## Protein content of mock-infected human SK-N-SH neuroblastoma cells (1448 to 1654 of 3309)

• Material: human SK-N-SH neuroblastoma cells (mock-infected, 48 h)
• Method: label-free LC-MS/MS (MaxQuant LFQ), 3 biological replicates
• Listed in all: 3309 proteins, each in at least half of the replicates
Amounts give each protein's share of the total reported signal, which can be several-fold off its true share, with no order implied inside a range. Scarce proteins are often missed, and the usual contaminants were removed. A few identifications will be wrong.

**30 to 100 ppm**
• ABAT [P80404]
• ABHD14B [Q96IU4]
• ACAA1 [P09110]
• ACBD3 [Q9H3P7]
• ADK [P55263]
• AFG3L2 [Q9Y4W6]
• ALDH16A1 [Q8IZ83]
• ALDH4A1 [P30038]
• AP3D1 [O14617]
• ARHGEF1 [Q92888]
• ARHGEF7 [Q14155]
• ARID1A [O14497]
• ASAH1 [Q13510]
• ATP6V1E1 [P36543]
• ATRX [P46100]
• ATXN10 [Q9UBB4]
• BCCIP [Q9P287]
• CARHSP1 [Q9Y2V2]
• CARM1 [Q86X55]
• CD151 [P48509]
• CDK11B [P21127]
• CEBPZ [Q03701]
• CHCHD2/CHCHD2P9 [Q9Y6H1]
• CHMP4B [Q9H444]
• CIAPIN1 [Q6FI81]
• CLPP [Q16740]
• CLTB [P09497]
• COPS3 [Q9UNS2]
• COPS8 [Q99627]
• COX7A2 [P14406]
• COX7C [P15954]
• CPSF2 [Q9P2I0]
• CPT1A [P50416]
• CTNNBL1 [Q8WYA6]
• DAP3 [P51398]
• DCTN3 [O75935]
• DDX39A [O00148]
• DFFA [O00273]
• DHX30 [Q7L2E3]
• DIS3 [Q9Y2L1]
• DNAJB1 [P25685]
• DNAJC10 [Q8IXB1]
• DPY30 [Q9C005]
• DYNC1LI1 [Q9Y6G9]
• DYNC2H1 [Q8NCM8]
• DYNLRB1/DYNLRB2 [Q9NP97]
• DYNLT1 [P63172]
• EBNA1BP2 [Q99848]
• ECI2 [O75521]
• EIF1AX/EIF1AY [P47813]
• EIF2AK2 [P19525]
• EIF2B1 [Q14232]
• EIF3J [O75822]
• EMG1 [Q92979]
• ENY2 [Q9NPA8]
• EPHX1 [P07099]
• ERLIN1 [O75477]
• EXOSC4 [Q9NPD3]
• FADS2 [O95864]
• FAM120A [Q9NZB2]
• FECH [P22830]
• FKBP7 [Q9Y680]
• FLII [Q13045]
• FXR2 [P51116]
• GALNT2 [Q10471]
• GGCT [O75223]
• GNA11 [P29992]
• GOLIM4 [O00461]
• GPS1 [Q13098]
• GPX1 [P07203]
• GRB2 [P62993]
• GSDME [O60443]
• GTF2F1 [P35269]
• GTF3C4 [Q9UKN8]
• H3BN98, 40S ribosomal protein S15a
• HAT1 [O14929]
• HMGA2 [P52926]
• HMGCL [P35914]
• HMGN1 [P05114]
• IK [Q13123]
• ILK [Q13418]
• IRGQ [Q8WZA9]
• ITGA1 [P56199]
• JPT2 [Q9H910]
• KPNA3 [O00505]
• LAMTOR2 [Q9Y2Q5]
• LSM3 [P62310]
• LSM6 [P62312]
• MAPK1 [P28482]
• MCTS1 [Q9ULC4]
• MFAP1 [P55081]
• MICOS13 [Q5XKP0]
• MRPL1 [Q9BYD6]
• MRPL18 [Q9H0U6]
• MRPL21 [Q7Z2W9]
• MRPL24 [Q96A35]
• MRPL41 [Q8IXM3]
• MRPL49 [Q13405]
• MRPL53 [Q96EL3]
• MRPS23 [Q9Y3D9]
• MRPS25 [P82663]
• MRPS34 [P82930]
• MTAP [Q13126]
• NAA10 [P41227]
• NCAPH [Q15003]
• NCBP1 [Q09161]
• NCBP2 [P52298]
• NDUFA4 [O00483]
• NDUFA9 [Q16795]
• NDUFB4 [O95168]
• NDUFB9 [Q9Y6M9]
• NDUFS6 [O75380]
• NHERF1 [O14745]
• NHP2 [Q9NX24]
• NMT1 [P30419]
• NOL11 [Q9H8H0]
• NPM3 [O75607]
• NQO1 [P15559]
• NUP153 [P49790]
• NUP35 [Q8NFH5]
• NUP37 [Q8NFH4]
• NUP62 [P37198]
• NXF1 [Q9UBU9]
• OCIAD2 [Q56VL3]
• PALM2AKAP2 [Q9Y2D5]
• PDCD11 [Q14690]
• PDE12 [Q6L8Q7]
• PDGFRB [P09619]
• PELP1 [Q8IZL8]
• PFDN1 [O60925]
• PGRMC2 [O15173]
• PNP [P00491]
• POLR2C [P19387]
• POLR2H [P52434]
• PON2 [Q15165]
• PPIH [O43447]
• PPM1B [O75688]
• PPM1F [P49593]
• PPOX [P50336]
• PPP1R8 [Q12972]
• PPP2R2A [P63151]
• PRAF2 [O60831]
• PRKAR2B [P31323]
• PRKRA [O75569]
• PRRC2C [Q9Y520]
• PTCD3 [Q96EY7]
• PTPA [Q15257]
• PTPN1 [P18031]
• QDPR [P09417]
• RAB3GAP1 [Q15042]
• RAI14 [Q9P0K7]
• RAP1GDS1 [P52306]
• RBM12 [Q9NTZ6]
• RBM28 [Q9NW13]
• RBX1 [P62877]
• REEP5 [Q00765]
• RNMT [O43148]
• RPL22L1 [Q6P5R6]
• RRM1 [P23921]
• RRS1 [Q15050]
• RSF1 [Q96T23]
• RSU1 [Q15404]
• SBDS [Q9Y3A5]
• SCPEP1 [Q9HB40]
• SEPHS1 [P49903]
• SLTM [Q9NWH9]
• SNRPB2 [P08579]
• SNX2 [O60749]
• SPAG9 [O60271]
• SRSF11 [Q05519]
• STT3A [P46977]
• SYNM [O15061]
• TBCD [Q9BTW9]
• TBL1XR1/TBL1X [Q9BZK7]
• TCEA1 [P23193]
• THOC6 [Q86W42]
• THOP1 [P52888]
• TIPRL [O75663]
• TLN2 [Q9Y4G6]
• TM9SF2 [Q99805]
• TMEM214 [Q6NUQ4]
• TMEM33 [P57088]
• TMX3 [Q96JJ7]
• TOMM34 [Q15785]
• TRIM25 [Q14258]
• TTC1 [Q99614]
• TWF1 [Q12792]
• TXLNA [P40222]
• TXN2 [Q99757]
• UBA3 [Q8TBC4]
• UBE2D3/UBE2D2 [P61077]
• UBE2V2 [Q15819]
• UBQLN2 [Q9UHD9]
• UBR4 [Q5T4S7]
• UBXN1 [Q04323]
• UMPS [P11172]
• UROD [P06132]
• VAC14 [Q08AM6]
• VAMP3 [Q15836]
• VBP1 [P61758]
• WBP11 [Q9Y2W2]
• WDR26 [Q9H7D7]
• WDR77 [Q9BQA1]
• XPNPEP1 [Q9NQW7]
• ZC3H14 [Q6PJT7]
• ZMPSTE24 [O75844]
• ZRANB2 [O95218]